# Gallus gallus BAZ2A, Bromodomain adjacent to zinc finger domain 2A

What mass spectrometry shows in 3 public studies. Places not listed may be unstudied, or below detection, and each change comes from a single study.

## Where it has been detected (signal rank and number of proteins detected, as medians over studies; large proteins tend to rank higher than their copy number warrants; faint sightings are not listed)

brain: no. 2400 of 6300 (1 study)

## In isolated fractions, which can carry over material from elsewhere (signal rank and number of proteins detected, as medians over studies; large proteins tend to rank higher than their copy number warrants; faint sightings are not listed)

cultured cells, chromosome scaffold: no. 41 of 300 (1 study)
DT40 cells, chromatin: no. 540 of 4200 (1 study)